## Bacillus subtilis nrnA – Bifunctional oligoribonuclease and PAP phosphatase NrnA

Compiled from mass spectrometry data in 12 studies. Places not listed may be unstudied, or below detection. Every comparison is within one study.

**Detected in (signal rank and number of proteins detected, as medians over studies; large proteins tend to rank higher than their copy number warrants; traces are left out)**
spores and germinating cells  no. 320 of 1500 (1 study)
pellicle biofilm  no. 430 of 2500 (1 study)
spores  no. 530 of 1500 (2 studies, 520 to 540)
cultured cells  no. 560 of 1700 (8 studies, middle half 420 to 660)

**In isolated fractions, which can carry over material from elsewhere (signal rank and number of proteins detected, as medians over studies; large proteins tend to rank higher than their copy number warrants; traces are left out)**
cultured cells, soluble fraction  no. 340 of 1700 (1 study)

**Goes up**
Bacillus subtilis cultures grown in LB medium at 37 °C; ymcA deletion vs wild type, before heat shock: 1.8-fold (n=3)

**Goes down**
Bacillus subtilis PY79 cells with clean deletion of rsbRA-rsbS and all other stressosome components; 3% ethanol (60 min) vs untreated, in stressosome deletion strain: 1.8-fold (n=3)
Bacillus subtilis cultures grown in LB medium at 37 °C; 60 min at 54 °C vs before heat shock, ymcA deletion: 1.7-fold (n=3)
Bacillus subtilis 168 cells grown in LB; transition phase vs late exponential phase, ymcA deletion: 1.5-fold (n=4)